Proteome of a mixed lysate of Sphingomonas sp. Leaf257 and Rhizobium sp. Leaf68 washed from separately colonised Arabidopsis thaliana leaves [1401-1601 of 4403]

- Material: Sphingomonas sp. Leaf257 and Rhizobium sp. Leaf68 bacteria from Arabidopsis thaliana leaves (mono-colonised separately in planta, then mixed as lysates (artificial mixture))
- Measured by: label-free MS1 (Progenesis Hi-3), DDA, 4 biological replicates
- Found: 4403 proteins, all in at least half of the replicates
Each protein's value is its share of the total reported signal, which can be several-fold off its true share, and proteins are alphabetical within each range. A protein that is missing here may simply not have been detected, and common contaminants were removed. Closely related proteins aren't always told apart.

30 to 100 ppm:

| id | protein | organism |
| --- | --- | --- |
| 1736231.3.peg.1011 | Histidyl-tRNA synthetase (EC 6.1.1.21) | Rhizobium sp. Leaf68 |
| 1736231.3.peg.1061 | alpha-glucoside ABC transporter, ATP-binding protein AglK | Rhizobium sp. Leaf68 |
| 1736231.3.peg.1063 | alpha-glucoside ABC transporter, permease protein AglG | Rhizobium sp. Leaf68 |
| 1736231.3.peg.1114 | Flagellin protein FlaA | Rhizobium sp. Leaf68 |
| 1736231.3.peg.1162 | Cobalt ABC transporter, substrate-binding protein CbtJ | Rhizobium sp. Leaf68 |
| 1736231.3.peg.128 | Pyruvate dehydrogenase (quinone) (EC 1.2.5.1) | Rhizobium sp. Leaf68 |
| 1736231.3.peg.1347 | Sarcosine oxidase beta subunit (EC 1.5.3.1) | Rhizobium sp. Leaf68 |
| 1736231.3.peg.1349 | Sarcosine oxidase delta subunit (EC 1.5.3.1) | Rhizobium sp. Leaf68 |
| 1736231.3.peg.1454 | Glutamate synthase | Rhizobium sp. Leaf68 |
| 1736231.3.peg.1541 | Cell division coordinator CpoB | Rhizobium sp. Leaf68 |
| 1736231.3.peg.1601 | FIG00450386: hypothetical protein | Rhizobium sp. Leaf68 |
| 1736231.3.peg.1602 | Two-component system sensor histidine kinase | Rhizobium sp. Leaf68 |
| 1736231.3.peg.1641 | Urease accessory protein UreG | Rhizobium sp. Leaf68 |
| 1736231.3.peg.1688 | Uncharacterized protein GguC | Rhizobium sp. Leaf68 |
| 1736231.3.peg.1708 | 2-oxo-4-hydroxy-4-carboxy-5-ureidoimidazoline (OHCU) decarboxylase (EC 4.1.1.97) | Rhizobium sp. Leaf68 |
| 1736231.3.peg.1717 | Cyclic-di-GMP-binding biofilm dispersal mediator protein | Rhizobium sp. Leaf68 |
| 1736231.3.peg.1865 | GDP-mannose 4,6-dehydratase (EC 4.2.1.47) | Rhizobium sp. Leaf68 |
| 1736231.3.peg.1948 | Pyrophosphate-dependent fructose 6-phosphate-1-kinase (EC 2.7.1.90) | Rhizobium sp. Leaf68 |
| 1736231.3.peg.201 | GTP cyclohydrolase I (EC 3.5.4.16) type 1 | Rhizobium sp. Leaf68 |
| 1736231.3.peg.2015 | HtrA protease/chaperone protein | Rhizobium sp. Leaf68 |
| 1736231.3.peg.2026 | Acetolactate synthase small subunit (EC 2.2.1.6) | Rhizobium sp. Leaf68 |
| 1736231.3.peg.2037 | Pyridoxine 5'-phosphate synthase (EC 2.6.99.2) | Rhizobium sp. Leaf68 |
| 1736231.3.peg.204 | CBS domain protein | Rhizobium sp. Leaf68 |
| 1736231.3.peg.2041 | NAD(P)H dehydrogenase (quinone) 2 (EC 1.6.5.2) | Rhizobium sp. Leaf68 |
| 1736231.3.peg.2088 | LSU ribosomal protein L29p (L35e) | Rhizobium sp. Leaf68 |
| 1736231.3.peg.2134 | Transcriptional regulator, AsnC family | Rhizobium sp. Leaf68 |
| 1736231.3.peg.2135 | Ser-tRNA(Ala) deacylase @ Gly-tRNA(Ala) deacylase | Rhizobium sp. Leaf68 |
| 1736231.3.peg.2250 | hypothetical protein | Rhizobium sp. Leaf68 |
| 1736231.3.peg.2383 | Amidohydrolase family protein | Rhizobium sp. Leaf68 |
| 1736231.3.peg.2398 | Iron-sulfur cluster assembly protein SufB | Rhizobium sp. Leaf68 |
| 1736231.3.peg.2400 | Hydrolase SMc00528, alpha/beta fold family | Rhizobium sp. Leaf68 |
| 1736231.3.peg.2403 | Outer membrane lipoprotein Blc | Rhizobium sp. Leaf68 |
| 1736231.3.peg.2409 | YrbA protein | Rhizobium sp. Leaf68 |
| 1736231.3.peg.2538 | N-acetylmannosamine kinase (EC 2.7.1.60) | Rhizobium sp. Leaf68 |
| 1736231.3.peg.2583 | Dipeptide ABC transporter, substrate-binding protein DppA (TC 3.A.1.5.2) | Rhizobium sp. Leaf68 |
| 1736231.3.peg.259 | Aspartate aminotransferase (EC 2.6.1.1) | Rhizobium sp. Leaf68 |
| 1736231.3.peg.2846 | Periplasmic aromatic aldehyde oxidoreductase, molybdenum binding subunit YagR | Rhizobium sp. Leaf68 |
| 1736231.3.peg.2924 | hypothetical protein | Rhizobium sp. Leaf68 |
| 1736231.3.peg.2981 | ABC transporter, substrate-binding protein (cluster 2, ribose/xylose/arabinose/galactose) | Rhizobium sp. Leaf68 |
| 1736231.3.peg.3030 | Phosphate starvation-inducible protein PhoH, predicted ATPase | Rhizobium sp. Leaf68 |
| 1736231.3.peg.3057 | Heat-inducible transcription repressor HrcA | Rhizobium sp. Leaf68 |
| 1736231.3.peg.3207 | Peptidase B (EC 3.4.11.23) | Rhizobium sp. Leaf68 |
| 1736231.3.peg.3303 | Carbonic anhydrase, beta class (EC 4.2.1.1) | Rhizobium sp. Leaf68 |
| 1736231.3.peg.3360 | Various polyols ABC transporter, substrate-binding protein | Rhizobium sp. Leaf68 |
| 1736231.3.peg.3414 | LSU ribosomal protein L20p | Rhizobium sp. Leaf68 |
| 1736231.3.peg.3445 | GMP synthase [glutamine-hydrolyzing], amidotransferase subunit (EC 6.3.5.2) / GMP synthase [glutamine-hydrolyzing], ATP pyrophosphatase subunit (EC 6.3.5.2) | Rhizobium sp. Leaf68 |
| 1736231.3.peg.3455 | Iron-regulated protein A precursor | Rhizobium sp. Leaf68 |
| 1736231.3.peg.3463 | hypothetical protein | Rhizobium sp. Leaf68 |
| 1736231.3.peg.3464 | Orotidine 5'-phosphate decarboxylase (EC 4.1.1.23) | Rhizobium sp. Leaf68 |
| 1736231.3.peg.3465 | Mlr7505 protein | Rhizobium sp. Leaf68 |
| 1736231.3.peg.3478 | hypothetical protein | Rhizobium sp. Leaf68 |
| 1736231.3.peg.3520 | Myo-inositol 2-dehydrogenase (EC 1.1.1.18) | Rhizobium sp. Leaf68 |
| 1736231.3.peg.3557 | D-alanine aminotransferase (EC 2.6.1.21) | Rhizobium sp. Leaf68 |
| 1736231.3.peg.3589 | Coenzyme F420-dependent N5,N10-methylene tetrahydromethanopterin reductase and related flavin-dependent oxidoreductases | Rhizobium sp. Leaf68 |
| 1736231.3.peg.362 | Oxidoreductase, short-chain dehydrogenase/reductase family | Rhizobium sp. Leaf68 |
| 1736231.3.peg.3680 | ATP synthase gamma chain (EC 3.6.3.14) | Rhizobium sp. Leaf68 |
| 1736231.3.peg.3700 | lipoprotein Omp19 | Rhizobium sp. Leaf68 |
| 1736231.3.peg.3842 | Two-component transcriptional response regulator, LuxR family | Rhizobium sp. Leaf68 |
| 1736231.3.peg.3857 | Leucyl-tRNA synthetase (EC 6.1.1.4) | Rhizobium sp. Leaf68 |
| 1736231.3.peg.3893 | Chromosome (plasmid) partitioning protein ParB | Rhizobium sp. Leaf68 |
| 1736231.3.peg.3936 | Phosphoenolpyruvate carboxykinase | Rhizobium sp. Leaf68 |
| 1736231.3.peg.3945 | ATP-dependent protease subunit HslV (EC 3.4.25.2) | Rhizobium sp. Leaf68 |
| 1736231.3.peg.395 | DNA topoisomerase I (EC 5.99.1.2) | Rhizobium sp. Leaf68 |
| 1736231.3.peg.396 | 3'-to-5' exoribonuclease RNase R | Rhizobium sp. Leaf68 |
| 1736231.3.peg.3963 | ABC transporter, substrate-binding protein (cluster 5, nickel/peptides/opines) | Rhizobium sp. Leaf68 |
| 1736231.3.peg.4022 | Mlr4813 protein | Rhizobium sp. Leaf68 |
| 1736231.3.peg.412 | Methylmalonyl-CoA epimerase (EC 5.1.99.1) @ Ethylmalonyl-CoA epimerase | Rhizobium sp. Leaf68 |
| 1736231.3.peg.4131 | 3-demethylubiquinol 3-O-methyltransferase (EC 2.1.1.64) @ 2-polyprenyl-6-hydroxyphenyl methylase (EC 2.1.1.222) | Rhizobium sp. Leaf68 |
| 1736231.3.peg.4139 | hypothetical protein | Rhizobium sp. Leaf68 |
| 1736231.3.peg.4189 | Succinoglycan biosynthesis transport protein exoP | Rhizobium sp. Leaf68 |
| 1736231.3.peg.4211 | Mannose-1-phosphate guanylyltransferase (EC 2.7.7.13) / Mannose-6-phosphate isomerase (EC 5.3.1.8) | Rhizobium sp. Leaf68 |
| 1736231.3.peg.4291 | Aldo/keto reductase, SCO4109 family | Rhizobium sp. Leaf68 |
| 1736231.3.peg.4376 | Aerobic cobaltochelatase CobT subunit (EC 6.6.1.2) | Rhizobium sp. Leaf68 |
| 1736231.3.peg.4403 | Biosynthetic Aromatic amino acid aminotransferase beta (EC 2.6.1.57) @ Histidinol-phosphate aminotransferase (EC 2.6.1.9) | Rhizobium sp. Leaf68 |
| 1736231.3.peg.4415 | hypothetical protein | Rhizobium sp. Leaf68 |
| 1736231.3.peg.4524 | Glycerol-3-phosphate ABC transporter, substrate-binding protein UgpB | Rhizobium sp. Leaf68 |
| 1736231.3.peg.455 | N-acetyl-gamma-glutamyl-phosphate reductase (EC 1.2.1.38) | Rhizobium sp. Leaf68 |
| 1736231.3.peg.49 | ABC transporter, substrate-binding protein (cluster 5, nickel/peptides/opines) | Rhizobium sp. Leaf68 |
| 1736231.3.peg.549 | LPS-assembly protein LptD @ Organic solvent tolerance protein precursor | Rhizobium sp. Leaf68 |
| 1736231.3.peg.551 | Periplasmic chaperone and peptidyl-prolyl cis-trans isomerase of outer membrane proteins SurA (EC 5.2.1.8) | Rhizobium sp. Leaf68 |
| 1736231.3.peg.580 | Colicin V production protein | Rhizobium sp. Leaf68 |
| 1736231.3.peg.59 | L-glyceraldehyde 3-phosphate reductase | Rhizobium sp. Leaf68 |
| 1736231.3.peg.619 | GTP-binding protein Era | Rhizobium sp. Leaf68 |
| 1736231.3.peg.625 | Guanosine-3',5'-bis(diphosphate) 3'-pyrophosphohydrolase (EC 3.1.7.2) / GTP pyrophosphokinase (EC 2.7.6.5), (p)ppGpp synthetase II | Rhizobium sp. Leaf68 |
| 1736231.3.peg.633 | 4-hydroxy-tetrahydrodipicolinate synthase (EC 4.3.3.7) | Rhizobium sp. Leaf68 |
| 1736231.3.peg.654 | Cold shock protein of CSP family | Rhizobium sp. Leaf68 |
| 1736231.3.peg.661 | AMP nucleosidase (EC 3.2.2.4) | Rhizobium sp. Leaf68 |
| 1736231.3.peg.71 | Excinuclease ABC subunit A | Rhizobium sp. Leaf68 |
| 1736231.3.peg.72 | Single-stranded DNA-binding protein | Rhizobium sp. Leaf68 |
| 1736231.3.peg.727 | Peptide-methionine (R)-S-oxide reductase MsrB (EC 1.8.4.12) | Rhizobium sp. Leaf68 |
| 1736231.3.peg.870 | Mitochondrial processing peptidase-like protein (EC 3.4.24.64) | Rhizobium sp. Leaf68 |
| 1736231.3.peg.874 | UPF0337 protein Pfl_4351 | Rhizobium sp. Leaf68 |
| 1736231.3.peg.893 | Cytochrome c oxidase polypeptide II (EC 1.9.3.1) | Rhizobium sp. Leaf68 |
| 1736231.3.peg.90 | CTP synthase (EC 6.3.4.2) | Rhizobium sp. Leaf68 |
| 1736231.3.peg.907 | Chorismate synthase (EC 4.2.3.5) | Rhizobium sp. Leaf68 |
| 1736231.3.peg.961 | ATP synthase F0 sector subunit b (EC 3.6.3.14) | Rhizobium sp. Leaf68 |
| 1736231.3.peg.975 | 2-dehydro-3-deoxyphosphogalactonate aldolase (EC 4.1.2.21) | Rhizobium sp. Leaf68 |
| 1736231.3.peg.989 | Uncharacterized protein, Bsl7517 homolog | Rhizobium sp. Leaf68 |
| 1736309.3.peg.1054 | FIG01423360: glycoside hydrolase | Sphingomonas sp. Leaf257 |
| 1736309.3.peg.1285 | Molybdenum ABC transporter, substrate-binding protein ModA | Sphingomonas sp. Leaf257 |
| 1736309.3.peg.1293 | Zinc uptake regulation protein Zur | Sphingomonas sp. Leaf257 |
| 1736309.3.peg.1353 | IncF plasmid conjugative transfer protein TraG | Sphingomonas sp. Leaf257 |
| 1736309.3.peg.141 | hypothetical protein | Sphingomonas sp. Leaf257 |
| 1736309.3.peg.1482 | NADPH-dependent FMN reductase family protein | Sphingomonas sp. Leaf257 |
| 1736309.3.peg.1490 | hypothetical protein | Sphingomonas sp. Leaf257 |
| 1736309.3.peg.1535 | hypothetical protein | Sphingomonas sp. Leaf257 |
| 1736309.3.peg.154 | Iron-sulfur cluster assembly protein SufB | Sphingomonas sp. Leaf257 |
| 1736309.3.peg.1588 | hypothetical protein | Sphingomonas sp. Leaf257 |
| 1736309.3.peg.164 | General secretion pathway protein G | Sphingomonas sp. Leaf257 |
| 1736309.3.peg.1656 | Glutaryl-7-ACA acylase | Sphingomonas sp. Leaf257 |
| 1736309.3.peg.1663 | hypothetical protein | Sphingomonas sp. Leaf257 |
| 1736309.3.peg.1725 | hypothetical protein | Sphingomonas sp. Leaf257 |
| 1736309.3.peg.1740 |  | Sphingomonas sp. Leaf257 |
| 1736309.3.peg.1828 | S-formylglutathione hydrolase (EC 3.1.2.12) | Sphingomonas sp. Leaf257 |
| 1736309.3.peg.1844 | RNA polymerase ECF-type sigma factor | Sphingomonas sp. Leaf257 |
| 1736309.3.peg.185 | LSU ribosomal protein L21p | Sphingomonas sp. Leaf257 |
| 1736309.3.peg.1858 | Arginyl-tRNA synthetase (EC 6.1.1.19) | Sphingomonas sp. Leaf257 |
| 1736309.3.peg.1923 | RNA pseudouridylate synthase | Sphingomonas sp. Leaf257 |
| 1736309.3.peg.1934 | hypothetical protein | Sphingomonas sp. Leaf257 |
| 1736309.3.peg.1958 | Efflux transport system, outer membrane factor (OMF) lipoprotein | Sphingomonas sp. Leaf257 |
| 1736309.3.peg.1964 | hypothetical protein | Sphingomonas sp. Leaf257 |
| 1736309.3.peg.1979 | Intracellular PHB depolymerase | Sphingomonas sp. Leaf257 |
| 1736309.3.peg.1985 | Prolyl-tRNA synthetase (EC 6.1.1.15), archaeal/eukaryal type | Sphingomonas sp. Leaf257 |
| 1736309.3.peg.1998 | hypothetical protein | Sphingomonas sp. Leaf257 |
| 1736309.3.peg.2056 | Lactoylglutathione lyase and related lyases | Sphingomonas sp. Leaf257 |
| 1736309.3.peg.2204 | hypothetical protein | Sphingomonas sp. Leaf257 |
| 1736309.3.peg.234 | Succinylglutamic semialdehyde dehydrogenase (EC 1.2.1.71) | Sphingomonas sp. Leaf257 |
| 1736309.3.peg.2352 | Protein QmcA (possibly involved in integral membrane quality control) | Sphingomonas sp. Leaf257 |
| 1736309.3.peg.2357 | 4-hydroxythreonine-4-phosphate dehydrogenase (EC 1.1.1.262) | Sphingomonas sp. Leaf257 |
| 1736309.3.peg.2376 | Lipoyl synthase (EC 2.8.1.8) | Sphingomonas sp. Leaf257 |
| 1736309.3.peg.2424 | Prolyl endopeptidase (EC 3.4.21.26) | Sphingomonas sp. Leaf257 |
| 1736309.3.peg.2432 | protein of unknown function DUF885 | Sphingomonas sp. Leaf257 |
| 1736309.3.peg.2493 | Acetate permease ActP (cation/acetate symporter) | Sphingomonas sp. Leaf257 |
| 1736309.3.peg.2557 | Gluconolactonase (EC 3.1.1.17) | Sphingomonas sp. Leaf257 |
| 1736309.3.peg.2562 | Gluconolactonase (EC 3.1.1.17) | Sphingomonas sp. Leaf257 |
| 1736309.3.peg.2722 | Putative large secreted protein SCO0341 | Sphingomonas sp. Leaf257 |
| 1736309.3.peg.2732 | Membrane fusion component of MSF-type tripartite multidrug efflux system | Sphingomonas sp. Leaf257 |
| 1736309.3.peg.2747 | hypothetical protein | Sphingomonas sp. Leaf257 |
| 1736309.3.peg.2802 | Cyclopropane-fatty-acyl-phospholipid synthase (EC 2.1.1.79) | Sphingomonas sp. Leaf257 |
| 1736309.3.peg.2813 | Lycopene cyclase | Sphingomonas sp. Leaf257 |
| 1736309.3.peg.2837 | hypothetical protein | Sphingomonas sp. Leaf257 |
| 1736309.3.peg.2855 | Xaa-Pro aminopeptidase (EC 3.4.11.9) | Sphingomonas sp. Leaf257 |
| 1736309.3.peg.2932 | Acetyl-CoA hydrolase (EC 3.1.2.1) | Sphingomonas sp. Leaf257 |
| 1736309.3.peg.3017 | 3-hydroxybutyryl-CoA dehydrogenase (EC 1.1.1.157) | Sphingomonas sp. Leaf257 |
| 1736309.3.peg.3030 | glycosyl hydrolase | Sphingomonas sp. Leaf257 |
| 1736309.3.peg.3115 | Cystathionine beta-lyase (EC 4.4.1.8) | Sphingomonas sp. Leaf257 |
| 1736309.3.peg.3120 | hypothetical protein | Sphingomonas sp. Leaf257 |
| 1736309.3.peg.3154 | Long-chain-fatty-acid--CoA ligase (EC 6.2.1.3) | Sphingomonas sp. Leaf257 |
| 1736309.3.peg.3175 | hypothetical protein | Sphingomonas sp. Leaf257 |
| 1736309.3.peg.3176 | CzcABC family efflux RND transporter, transmembrane protein | Sphingomonas sp. Leaf257 |
| 1736309.3.peg.319 | Dihydroneopterin aldolase (EC 4.1.2.25) | Sphingomonas sp. Leaf257 |
| 1736309.3.peg.3197 | hypothetical protein | Sphingomonas sp. Leaf257 |
| 1736309.3.peg.3219 | hypothetical protein | Sphingomonas sp. Leaf257 |
| 1736309.3.peg.3295 | hypothetical protein | Sphingomonas sp. Leaf257 |
| 1736309.3.peg.3329 | NAD synthetase (EC 6.3.1.5) / Glutamine amidotransferase chain of NAD synthetase | Sphingomonas sp. Leaf257 |
| 1736309.3.peg.3368 | 3'(2'),5'-bisphosphate nucleotidase (EC 3.1.3.7) | Sphingomonas sp. Leaf257 |
| 1736309.3.peg.3377 | Xylulose kinase (EC 2.7.1.17) | Sphingomonas sp. Leaf257 |
| 1736309.3.peg.3409 | Porphobilinogen synthase (EC 4.2.1.24) | Sphingomonas sp. Leaf257 |
| 1736309.3.peg.3427 | Molybdenum cofactor biosynthesis protein MoaB | Sphingomonas sp. Leaf257 |
| 1736309.3.peg.3473 | Transcriptional regulator | Sphingomonas sp. Leaf257 |
| 1736309.3.peg.3508 | hypothetical protein | Sphingomonas sp. Leaf257 |
| 1736309.3.peg.3512 | Sulfate and thiosulfate import ATP-binding protein CysA (EC 3.6.3.25) | Sphingomonas sp. Leaf257 |
| 1736309.3.peg.3622 | FIG061771: ATP-dependent nuclease subunit A | Sphingomonas sp. Leaf257 |
| 1736309.3.peg.363 | Pantoate--beta-alanine ligase (EC 6.3.2.1) | Sphingomonas sp. Leaf257 |
| 1736309.3.peg.3632 | AMP nucleosidase (EC 3.2.2.4) | Sphingomonas sp. Leaf257 |
| 1736309.3.peg.3657 | Anthranilate synthase, aminase component (EC 4.1.3.27) | Sphingomonas sp. Leaf257 |
| 1736309.3.peg.3703 | hypothetical protein | Sphingomonas sp. Leaf257 |
| 1736309.3.peg.3799 | Endonuclease | Sphingomonas sp. Leaf257 |
| 1736309.3.peg.3803 | Tol-Pal system protein TolQ | Sphingomonas sp. Leaf257 |
| 1736309.3.peg.3808 | putative oxidoreductase, nitronate monooxygenase family | Sphingomonas sp. Leaf257 |
| 1736309.3.peg.3822 | Pyridoxine 5'-phosphate synthase (EC 2.6.99.2) | Sphingomonas sp. Leaf257 |
| 1736309.3.peg.3850 | Class A beta-lactamase (EC 3.5.2.6) | Sphingomonas sp. Leaf257 |
| 1736309.3.peg.3854 | Heparinase II/III-like | Sphingomonas sp. Leaf257 |
| 1736309.3.peg.3876 | ATP-dependent DNA ligase (EC 6.5.1.1) LigC | Sphingomonas sp. Leaf257 |
| 1736309.3.peg.398 | ClpXP protease specificity-enhancing factor SspBalpha | Sphingomonas sp. Leaf257 |
| 1736309.3.peg.40 | GTP-binding protein EngB | Sphingomonas sp. Leaf257 |
| 1736309.3.peg.402 | Imidazole glycerol phosphate synthase cyclase subunit | Sphingomonas sp. Leaf257 |
| 1736309.3.peg.4049 | Nucleoside-diphosphate-sugar epimerases | Sphingomonas sp. Leaf257 |
| 1736309.3.peg.406 | Uncharacterized amino acid permease, GabP family | Sphingomonas sp. Leaf257 |
| 1736309.3.peg.4074 | hypothetical protein | Sphingomonas sp. Leaf257 |
| 1736309.3.peg.4120 | Thiamine pyrophosphate-requiring enzymes | Sphingomonas sp. Leaf257 |
| 1736309.3.peg.4129 | hypothetical protein | Sphingomonas sp. Leaf257 |
| 1736309.3.peg.4157 | 3-phosphoshikimate 1-carboxyvinyltransferase (EC 2.5.1.19) | Sphingomonas sp. Leaf257 |
| 1736309.3.peg.4161 | Oligopeptidase A (EC 3.4.24.70) | Sphingomonas sp. Leaf257 |
| 1736309.3.peg.4194 | hypothetical protein | Sphingomonas sp. Leaf257 |
| 1736309.3.peg.420 | GTP-binding protein Era | Sphingomonas sp. Leaf257 |
| 1736309.3.peg.4204 | Periplasmic aromatic aldehyde oxidoreductase, iron-sulfur subunit YagT | Sphingomonas sp. Leaf257 |
| 1736309.3.peg.4260 | hypothetical protein | Sphingomonas sp. Leaf257 |
| 1736309.3.peg.453 | hypothetical protein | Sphingomonas sp. Leaf257 |
| 1736309.3.peg.476 | Predicted 4-hydroxyproline dipeptidase | Sphingomonas sp. Leaf257 |
| 1736309.3.peg.485 | ATP-dependent DNA ligase (EC 6.5.1.1) clustered with Ku protein, LigD | Sphingomonas sp. Leaf257 |
| 1736309.3.peg.488 | hypothetical protein | Sphingomonas sp. Leaf257 |
| 1736309.3.peg.507 | Efflux ABC transporter, ATP-binding protein | Sphingomonas sp. Leaf257 |
| 1736309.3.peg.527 | Threonine-synthase-like protein 2 | Sphingomonas sp. Leaf257 |
| 1736309.3.peg.529 | hypothetical protein | Sphingomonas sp. Leaf257 |
| 1736309.3.peg.571 | hypothetical protein | Sphingomonas sp. Leaf257 |
| 1736309.3.peg.738 | Peptidyl-tRNA hydrolase (EC 3.1.1.29) | Sphingomonas sp. Leaf257 |
| 1736309.3.peg.867 | Transcriptional regulator, GntR family | Sphingomonas sp. Leaf257 |
| 1736309.3.peg.875 | N5-carboxyaminoimidazole ribonucleotide mutase (EC 5.4.99.18) | Sphingomonas sp. Leaf257 |
| 1736309.3.peg.919 | hypothetical protein | Sphingomonas sp. Leaf257 |
| 1736309.3.peg.921 | Lipopolysaccharide ABC transporter, ATP-binding protein LptB | Sphingomonas sp. Leaf257 |